Title: Homo sapiens PDE5A cGMP-specific 3',5'-cyclic phosphodiesterase

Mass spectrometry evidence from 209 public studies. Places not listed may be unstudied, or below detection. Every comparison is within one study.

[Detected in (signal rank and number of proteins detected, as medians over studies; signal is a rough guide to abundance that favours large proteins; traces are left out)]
  semen | no. 49 of 720 (1 study)
  MRC-5 cells (Homo sapiens with Simian adenovirus Y25 with Severe acute respiratory syndrome coronavirus 2) | no. 210 of 5900 (1 study)
  platelets | no. 220 of 3100 (7 studies, 150 to 340)
  blood platelets | no. 180 of 1900 (3 studies, 160 to 470)
  SNU-423 cells | no. 360 of 6600 (1 study)
  MRC-5 cells | no. 370 of 3500 (3 studies, 120 to 1900)
  dental pulp stem cells | no. 430 of 4400 (1 study)
  mesangial cells | no. 570 of 6800 (1 study)
  medulloblastoma | no. 830 of 7200 (1 study)
  peripheral blood mononuclear cells | no. 830 of 6300 (3 studies, 320 to 1700)
  cytotrophoblast progenitor cells | no. 670 of 2900 (1 study)
  HFFF2 cells | no. 1000 of 6700 (1 study)
  A-498 cells | no. 1100 of 7400 (1 study)
  WI-38 cells | no. 630 of 2500 (1 study)
  carotid atherosclerotic plaque | no. 760 of 3000 (2 studies, 590 to 930)
  Panc-1 cells | no. 1100 of 5900 (7 studies, 520 to 3400)
  PANC-1 and stellate cell co-culture | no. 660 of 2200 (1 study)
  cerebral thrombus | no. 370 of 530 (1 study)
  thrombus | no. 700 of 1800 (2 studies, 440 to 960)
  trophectoderm stem cells | no. 930 of 3000 (1 study)
  H4 cells | no. 1300 of 5100 (1 study)
  fibroblasts (Homo sapiens with Murine respirovirus) | no. 1500 of 7300 (1 study)
  cancer-associated fibroblasts | no. 1500 of 6700 (2 studies, 490 to 2500)
  fibroblasts | no. 1600 of 6800 (3 studies, 1500 to 3000)
  prostate cancer organoids | no. 1700 of 7100 (1 study)
  TIG-3 cells | no. 1600 of 6700 (1 study)
  foreskin fibroblasts | no. 1500 of 4900 (2 studies, 1400 to 1500)
  Mast97 cells | no. 2000 of 8700 (1 study)
  Hep3B2.1-7 cells | no. 1800 of 6600 (1 study)
  lymph node | no. 980 of 2000 (1 study)
  blood | no. 1300 of 3400 (1 study)
  osteoblasts | no. 1900 of 7100 (1 study)
  occipital artery | no. 1500 of 4200 (1 study)
  synovial fibroblasts | no. 1900 of 6000 (1 study)
  COR-L24 cells | no. 2300 of 8500 (1 study)
  HFF-1 cells | no. 1900 of 5400 (3 studies, 1800 to 3300)
  infrarenal aorta | no. 1300 of 2300 (1 study)
  thyroid | no. 1200 of 1900 (1 study)
  HFFF-TERT fibroblasts | no. 2200 of 6900 (2 studies, 1800 to 2700)
  hTERT RPE-1 cells | no. 2000 of 5500 (2 studies, 1800 to 2200)
  femoral artery | no. 1600 of 3600 (1 study)
  placenta barrier model | no. 2300 of 7000 (1 study)
  colon submucosa/wall | no. 1600 of 3000 (1 study)
  thoracic aorta | no. 2400 of 6800 (1 study)
  embryoid bodies | no. 2500 of 7200 (1 study)
  IMR-90 cells | no. 2500 of 7500 (1 study)
  HFFF-TERT fibroblasts (Homo sapiens with Vaccinia virus) | no. 2500 of 6900 (2 studies, 2100 to 3000)
  glioblastoma cells | no. 2500 of 6700 (2 studies, 1300 to 3700)
  MDA-MB-468 cells | no. 3200 of 11000 (1 study)
  skeletal muscle | no. 2300 of 5100 (1 study)
  cervical squamous cell carcinoma cells | no. 2600 of 6300 (1 study)
  A431 cells | no. 2200 of 4400 (1 study)
  LS180 cells | no. 3400 of 11000 (1 study)
  cholangiocytes | no. 2900 of 7500 (1 study)
  pancreatic duct-like organoids | no. 2400 of 5200 (2 studies, 2300 to 2500)
  Calu-3 cells (Homo sapiens with Severe acute respiratory syndrome coronavirus 2) | no. 2900 of 7500 (2 studies, 1900 to 3900)
  skin fibroblasts | no. 2400 of 4900 (4 studies, 960 to 3600)
  DAOY cells | no. 2800 of 7000 (1 study)
  thyroid gland | no. 2100 of 4000 (1 study)
  GAMG cells | no. 2800 of 7000 (2 studies, 2300 to 3400)
  HFFF-TERT fibroblasts (Homo sapiens with Human betaherpesvirus 5) | no. 2900 of 7000 (2 studies, 1500 to 4200)
  Hs 578T cells | no. 2600 of 5500 (1 study)
  colon | no. 2600 of 5600 (2 studies, 2500 to 2700)
  MM.1S cells | no. 3000 of 7000 (3 studies, 2900 to 3900)
  Purkinje cells | no. 2100 of 3400 (1 study)
  CD4+CCR6+ T cells | no. 2600 of 5000 (1 study)
  bone marrow mesenchymal stromal cells | no. 2500 of 4800 (2 studies, 2300 to 2800)
  hepatic stellate cells | no. 2900 of 6400 (1 study)
  osteosarcoma cells | no. 3100 of 7100 (1 study)
  1321N1 cells | no. 3900 of 11000 (1 study)
  enteroids | no. 3000 of 6300 (1 study)
  HaCaT cells (Homo sapiens with Human alphaherpesvirus 1) | no. 3200 of 6600 (1 study)
  kidney tubular epithelial cells | no. 3800 of 9200 (1 study)
  HFFF-TERT fibroblasts (Homo sapiens with human cytomegalovirus) | no. 3000 of 5800 (1 study)
  induced pluripotent stem cells | no. 3600 of 7800 (11 studies, middle half 3000 to 4300)
  mammary xenograft tumor (Homo sapiens with Mus musculus) | no. 3600 of 8100 (1 study)
  hepatic progenitor cells | no. 2400 of 3400 (1 study)
  temporal artery | no. 2600 of 4200 (1 study)
  cardiac fibroblasts | no. 2600 of 3900 (1 study)
  colon mucosa | no. 2600 of 4000 (2 studies, 2100 to 3100)
  SaOS-2 cells | no. 3400 of 7000 (1 study)
  lung tumor | no. 3500 of 6800 (2 studies, 2600 to 4400)
  HEL92.1.7 cells | no. 3300 of 5800 (1 study)
  HCT116 cells | no. 4500 of 11000 (1 study)
  trophectoderm-like cells | no. 4100 of 8600 (1 study)
  pancreatic islets | no. 3400 of 5800 (2 studies, 2500 to 4200)
  22Rv1 cells | no. 3800 of 7300 (1 study)
  pancreatic cancer cells | no. 3500 of 6300 (1 study)
  prostate cancer cells | no. 4400 of 9600 (1 study)
  induced hepatocytes | no. 3500 of 5900 (1 study)
  stem cell-derived cerebral organoids | no. 3400 of 5600 (1 study)
  HFFF2 cells (Homo sapiens with Human betaherpesvirus 5) | no. 3800 of 6800 (1 study)
  lung | no. 3500 of 5800 (3 studies, 2400 to 3900)
  HEL cells | no. 3400 of 5500 (1 study)
  BT-20 cells | no. 4200 of 8100 (1 study)
  lentoid bodies | no. 4300 of 8700 (1 study)
  intestinal epithelial cell monolayers | no. 3400 of 5500 (1 study)
  SNU-387 cells | no. 3700 of 6300 (2 studies, 2000 to 5400)
  HFF-1 cells (Homo sapiens with Human betaherpesvirus 5) | no. 3400 of 5100 (1 study)
  HEK293 cells | no. 4400 of 8700 (5 studies, 2100 to 5300)
  exocrine pancreas | no. 4000 of 6700 (1 study)
  pancreatic tumor | no. 4400 of 8200 (2 studies, 4000 to 4800)
  embryonic stem cells | no. 4400 of 8100 (4 studies, 3300 to 6600)
  SH-SY5Y cells | no. 4500 of 8400 (3 studies, 4400 to 6500)
  testis | no. 3700 of 5700 (1 study)
  synovial membrane | no. 4100 of 7000 (1 study)
  BJ-5ta cells | no. 4000 of 6400 (1 study)
  dermal fibroblasts | no. 4200 of 7100 (2 studies, 2800 to 5600)
  Huh7 cells | no. 4900 of 9800 (3 studies, 4400 to 5000)
  fibroblasts (Homo sapiens with human cytomegalovirus) | no. 4100 of 6600 (1 study)
  MCF7 cells | no. 4200 of 7000 (2 studies, 2600 to 5900)
  bone marrow mesenchymal stem cells | no. 4300 of 7100 (1 study)
  tumor | no. 4100 of 6200 (1 study)
  blastocyst | no. 4000 of 5800 (1 study)
  valve interstitial cells | no. 4600 of 7600 (1 study)
  HaCaT cells | no. 4900 of 8100 (2 studies, 3300 to 6500)
  giant cell tumor of bone cells | no. 4600 of 7000 (1 study)
  colorectal tumor | no. 5500 of 10000 (1 study)
  EBC-1 cells | no. 4700 of 7100 (1 study)
  pancreatic neuroendocrine neoplasm | no. 4700 of 7000 (1 study)
  RC-K8 cells | no. 5100 of 7800 (1 study)
  fibroblasts (Homo sapiens with Human betaherpesvirus 5) | no. 4800 of 6900 (1 study)
  mesenchymal stem cells | no. 5100 of 7500 (1 study)
  H441 cells | no. 5200 of 7700 (2 studies, 5100 to 5200)
  HEK293T cells | no. 5800 of 9200 (2 studies, 5800 to 5900)
  MAST109 cells | no. 5800 of 8700 (1 study)
  HT-1080 cells | no. 5600 of 8200 (1 study)
  iPSC-derived cardiomyocytes | no. 6000 of 8800 (2 studies, 4300 to 7600)
  U2OS cells | no. 6200 of 9300 (2 studies, 5400 to 7000)
  SK-MEL-28 cells | no. 7500 of 11000 (1 study)

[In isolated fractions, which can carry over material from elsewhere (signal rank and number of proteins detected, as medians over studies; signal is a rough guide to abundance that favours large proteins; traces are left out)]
  MDA-MB-231 cells, exosomes | no. 140 of 530 (1 study)
  platelets, extracellular vesicles | no. 180 of 810 (1 study)
  platelets, secretome | no. 280 of 1900 (1 study)
  trophectoderm stem cells, extracellular vesicles | no. 480 of 2300 (1 study)
  fibroblasts, cytosol | no. 1400 of 6100 (1 study)
  fibroblasts, cytosol (Homo sapiens with Murine respirovirus) | no. 1400 of 5900 (1 study)

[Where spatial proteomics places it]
  cytoplasm | MRC-5 cells, fibroblasts
  cytosol | HFFF2 cells, HEK293 cells, SGBS preadipocytes
  dense cytosol | MRC-5 cells, fibroblasts

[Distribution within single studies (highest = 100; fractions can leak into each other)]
  HCC1569 cells 100, HCC1954 cells 71, SK-BR-3 cells 60, MCF7 cells 49, down to HCC1937 cells 28
  HCC1143 cells 100, HCC1419 cells 93, BT-20 cells 84, CAL-51 cells 73, down to T47D cells 37
  MDA-MB-468 cells 100, MDA-MB-453 cells 53, HCC1599 cells 41, HCC2157 cells 35, down to HCC1937 cells 22
  foreskin fibroblasts 100, induced pluripotent stem cells 87, embryoid bodies 51
  induced pluripotent stem cells 100, HT-29 cells 20, RKO cells 15
  COG-LL-402h cells 100, RCH-ACV cells 99, PF-382 cells 69, MHH-CALL-3 cells 50, down to HAL-01 cells 13
  COR-L24 cells 100
  fractions of trophectoderm stem cells: extracellular vesicles 100, whole 36, nanovesicles 14
  RPE1 cells 100, U2OS cells 24, HEK293T cells 17, HCT116 cells 12
  SNU-182 cells 100, Huh7 cells 18, SNU-387 cells 12, HuH-1 cells 9, down to HLF cells 1
  PANC-1 cells 100, Panc 10.05 cells 14, HPAC cells 7
  GAMG cells 100, LNCaP cells 1, HEK293 cells 1, MCF7 cells 1, down to U2OS cells 1
  SNU-182 cells 100, Huh7 cells 18, SNU-387 cells 12, HuH-1 cells 10, down to PH5CH-LTm cells 1
  PANC-1 cells 100, PANC-1 and stellate cell co-culture 81
  PANC-1 cells 100, PANC-1 and stellate cell co-culture 77

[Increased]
  gefitinib (24 h) vs untreated, both with control siRNA — human A431 epidermoid carcinoma cells — 1.3-fold (n=3)
  gefitinib (48 h) vs untreated, both with control siRNA — human A431 epidermoid carcinoma cells — 1.7-fold (n=3)
  activated platelet-rich plasma vs platelet-poor plasma — blood plasma fractions of elderly patients after depletion of abundant proteins — 2.6-fold (n=32)
  Torin vs DMSO — cultured human cells (FamC set) — 1.7-fold (n=4)
  Torin vs DMSO — cultured human cells (FamB set) — 1.8-fold (n=4)
  Torin plus ATR inhibitor vs Torin alone — cultured human cells (FamB set) — 1.7-fold (n=4)
  doxycycline-induced EWSR1-FLI1 knockdown vs untreated — human EW-24 Ewing sarcoma cells with doxycycline-inducible EWSR1-FLI1 shRNA — 1.8-fold (n=3)
  doxycycline-induced EWSR1-ERG knockdown vs untreated — human EW-3 Ewing sarcoma cells with doxycycline-inducible EWSR1-ERG shRNA — 1.6-fold (n=3)
  5 µM FRB44 vs untreated — patient-derived GNS166 glioma stem cells cultured as adherent neural stem cell cultures — 1.8-fold (n=4)
  5 µM FRB56 vs untreated — patient-derived GNS166 glioma stem cells cultured as adherent neural stem cell cultures — 1.9-fold (n=4)
  non-peripartum cardiomyopathy vs healthy donors — left ventricular myocardium of adult women — 1.6-fold (n=4)
  E326K GCase overexpression vs empty vector — human Flp-In T-REx HEK293 cells inducibly expressing V5-FLAG-tagged GCase or empty vector — 1.8-fold (n=2)
  L444P GCase overexpression vs empty vector — human Flp-In T-REx HEK293 cells inducibly expressing V5-FLAG-tagged GCase or empty vector — 1.5-fold (n=2)
  ionizing radiation-induced senescence vs proliferating cells — human hTERT RPE-1 retinal pigment epithelial cells — 4.8-fold (n=4)
  replicative senescent vs proliferative — NP-40-soluble fraction of human IMR90 lung fibroblasts — 1.6-fold (n=4)
  replicative senescent vs proliferative, both ATP-supplemented — NP-40-soluble fraction of human IMR90 lung fibroblasts — 1.5-fold (n=4)
  replicative senescent vs proliferative — total lysate of human IMR90 lung fibroblasts — 1.6-fold (n=4)
  serum starvation (0.01% FBS, 1 day) vs complete medium — proliferative early-passage human IMR90 lung fibroblasts — 3.4-fold (n=3)
  iPSC 201B7 vs parental dermal fibroblasts — human induced pluripotent stem cells 201B7 vs human dermal fibroblasts HDF1388 in culture — 2.9-fold (n=3)
  imatinib-resistant ImR vs parental K562, both drug-free — human K562 chronic myeloid leukemia cells and their imatinib-resistant derivative ImR — 1.8-fold (n=4)
  day 34 vs day 22 of differentiation — kidney organoids differentiated from human induced pluripotent stem cells — 14-fold (n=3)
  large cell neuroendocrine carcinoma vs adenocarcinoma — early-stage non-small cell lung cancer tumours — 1.3-fold (n=10)
  palbociclib (7 days) vs DMSO, in serum-containing medium — human MDA-MB-231 breast cancer cells — 1.4-fold (n=2)
  palbociclib (7 days) vs DMSO, serum-free medium for the last 24 h — human MDA-MB-231 breast cancer cells — 1.3-fold (n=3)
  RMC-7977 (168 h) vs DMSO — human PANC-1 pancreatic cancer cells — 1.9-fold (n=3)
  enlarged cells vs contact-inhibited cells, both in palbociclib for 6 days — human RPE1 cells arrested in G1 with palbociclib — 1.5-fold (n=3)
  differentiated vs undifferentiated, wild type — human SH-SY5Y neuroblastoma cells — 2.6-fold (n=3)
  heterozygous USP7 knockout vs wild type, differentiated — human SH-SY5Y neuroblastoma cells — 2.1-fold (n=3)
  FT671 vs DMSO, undifferentiated — human SH-SY5Y neuroblastoma cells — 4.1-fold (n=3)
  differentiation for 10 days vs undifferentiated, wild type — human SH-SY5Y neuroblastoma cells — 9.7-fold (n=3)
  MZ1-resistant vs parental — human SUM159 breast cancer cells — quantified only in MZ1-resistant (n=4)

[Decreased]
  22Rv1 prostate cancer cells vs benign RWPE-1 cells, both in MEM — human 22Rv1 prostate cancer cells vs human RWPE-1 benign prostate epithelial cells — quantified only in RWPE-1 MEM (n=3)
  adrenocortical tumour vs normal adrenal tissue — adrenal gland tissue from children — 2.6-fold (n=32)
  adipogenic differentiation (14 days) vs undifferentiated — human bone marrow-derived mesenchymal stromal cells expanded in culture — quantified only in MSC (n=5)
  triple-negative breast tumor vs matched adjacent non-tumor tissue — surgically resected breast tissue from patients with triple-negative breast cancer — 3-fold (n=9)
  colorectal cancer tumor vs adjacent normal tissue — colon tissue from colorectal cancer patients — 1.7-fold (n=45)
  cortical organoids (IDMA medium) vs undifferentiated iPSCs — 10-week cortical organoids differentiated from human induced pluripotent stem cells vs human induced pluripotent stem cells (UCLiOO017-A-1 line) — quantified only in iPSC (n=3)
  embryoid bodies vs iPSCs — embryoid bodies differentiated from human hi12 iPSCs vs human hi12 induced pluripotent stem cells — 1.7-fold (n=3)
  BRG1 knockout after 8 months vs early time point — human HCT116 colorectal cancer cells — 1.7-fold (n=2)
  hypoxia (1% O2, 1 week) vs normoxia (21% O2) — human HEK293 wild-type cells — 1.6-fold (n=3)
  HCMV infection (48 h) vs mock, in wild-type cells — human HFF-1 foreskin fibroblasts — 3.9-fold (n=4)
  HCMV infection (72 h) vs mock, in wild-type cells — human HFF-1 foreskin fibroblasts — 6.1-fold (n=4)
  HCMV infection (48 h) vs mock, in ZAP knockout cells — human HFF-1 foreskin fibroblasts — 2.8-fold (n=4)
  HCMV infection (72 h) vs mock, in ZAP knockout cells — human HFF-1 foreskin fibroblasts — 5.1-fold (n=4)
  NCGC-6782 (1 µM, 24 h) vs DMSO — human HT-1080 cells — 4.6-fold (n=4)
  Ngn2-induced neurons (18 days) vs hiPSCs — human hiPSC-derived Ngn2-induced neurons vs human hiPSCs — 9.7-fold (n=2)
  day 1 vs day 0 of neuronal differentiation — H9 human embryonic stem cells differentiating into induced neurons by NGN2 induction — 1.4-fold (n=2)
  day 2 vs day 0 of neuronal differentiation — H9 human embryonic stem cells differentiating into induced neurons by NGN2 induction — 2.2-fold (n=2)
  day 4 vs day 0 of neuronal differentiation — H9 human embryonic stem cells differentiating into induced neurons by NGN2 induction — 5.6-fold (n=2)
  day 6 vs day 0 of neuronal differentiation — H9 human embryonic stem cells differentiating into induced neurons by NGN2 induction — 6.8-fold (n=2); this study has 3 more such comparisons
  day 7 of neuronal induction vs undifferentiated iPSCs — human iPSC-derived cells carrying doxycycline-inducible NGN2, cultured feeder-free — quantified only in iPSC (n=3)
  aneurysm tissue without thrombus vs control aorta — infrarenal abdominal aorta tissue from human adults — 7.1-fold (n=5)
  day 17 of differentiation vs day 0 — human induced pluripotent stem cells differentiated into keratinocytes in culture — 1.7-fold (n=5)
  day 3 of neuronal differentiation vs undifferentiated iPSCs — human KOLF2.1J iPSCs differentiated into neurons in culture — 4.8-fold (n=5)
  day 7 of neuronal differentiation vs undifferentiated iPSCs — human KOLF2.1J iPSCs differentiated into neurons in culture — 15-fold (n=5)
  day 10 of neuronal differentiation vs undifferentiated iPSCs — human KOLF2.1J iPSCs differentiated into neurons in culture — 11-fold (n=5)
  day 21 of neuronal differentiation vs undifferentiated iPSCs — human KOLF2.1J iPSCs differentiated into neurons in culture — 3.2-fold (n=5)
  day 5 vs day 0 of doxycycline-induced NGN3 differentiation — human NGN3-inducible iPSC-derived neurons (NGN3m line) differentiated in culture — quantified only in Day 0 (n=3)
  day 4 of differentiation vs day 0 iPSCs — human Ff-I01 iPSCs differentiated into hepatocyte-like cells in 2D culture — 1.9-fold (n=2)
  day 9 of differentiation vs day 0 iPSCs — human Ff-I01 iPSCs differentiated into hepatocyte-like cells in 2D culture — 1.6-fold (n=3)
  day 17 of differentiation vs day 0 iPSCs — human Ff-I01 iPSCs differentiated into hepatocyte-like cells in 2D culture — 3-fold (n=2)
  LNCaP prostate cancer cells vs benign RWPE-1 cells, both in MEM — human LNCaP prostate cancer cells vs human RWPE-1 benign prostate epithelial cells — quantified only in RWPE-1 MEM (n=3)
  lung tumor vs normal tumor-adjacent tissue — lung tissue of non-small cell lung cancer patients — 2.1-fold (n=25)
  A-83-01 vs no inhibitor, both with TGFb — human LX2 hepatic stellate cells — 2.2-fold (n=3)
  25% cell-free amniotic fluid vs none, both with TGFb — human LX2 hepatic stellate cells — 1.8-fold (n=3)
  palbociclib (7 days) vs DMSO — serum-free culture medium of human MDA-MB-231 breast cancer cells — 1.8-fold (n=3)
  day 59 duct-like organoids vs day 13 pancreatic progenitors — pancreatic cells differentiated in vitro from human embryonic stem cell line HUES8 — 1.5-fold (n=3)
  Bardoxolone vs DMSO — human U2OS cells — 1.5-fold (n=4)
  TBXT-inhibiting DARPin D4 vs control DARPin E3_5, both with non-targeting sgRNA — human UM-Chor1 chordoma cells expressing Cas9 — 2.1-fold (n=3)
  TBXT-inhibiting DARPin D4 vs control DARPin E3_5, both with IGFBP3 knockout — human UM-Chor1 chordoma cells expressing Cas9 — 2.1-fold (n=3)

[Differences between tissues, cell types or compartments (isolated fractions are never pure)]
  anion exchange late peak vs protein extract — guanidine-HCl extracts of thoracic aortic aneurysm tissue from patients — 3.1-fold higher (n=4)
  cancer-associated fibroblasts vs cancer cell lines — Homo sapiens — 18-fold higher (n=3)
  hepatic stellate cells vs hepatocytes — Homo sapiens — quantified only in Stellate cells (n=3)
  HT-29 cells vs iPSCs — Homo sapiens — 4.9-fold lower (n=3)
  extracellular vesicle fraction vs soluble factor fraction — serum-free conditioned medium of human MRC5 lung fibroblasts — 4.3-fold lower (n=5)
  RKO cells vs iPSCs — Homo sapiens — 6.6-fold lower (n=3)
  extracellular vesicles vs whole cell lysate — Homo sapiens trophectoderm stem cells — 3-fold higher (n=6)

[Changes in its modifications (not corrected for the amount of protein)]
  S86 phosphorylation (O76074): 10% serum (10 min) vs untreated — human BT-474 cells — 2.1-fold lower (n=4)
  S86 phosphorylation (O76074): 10% serum (10 min) vs untreated — human cardiac myocytes (HCM) in culture — 2.1-fold lower (n=4)
  S86 phosphorylation (O76074): 10% serum (10 min) vs untreated — human DLD-1 cells — 2-fold lower (n=4)
  S86 phosphorylation (O76074): 10% serum (10 min) vs untreated — human HaCaT cells — 1.5-fold lower (n=4)
  S86 phosphorylation (O76074): DYRK1A(WT)-SFB overexpression vs parental — human RPE-1 retinal pigment epithelial cells — 1.7-fold lower (n=4)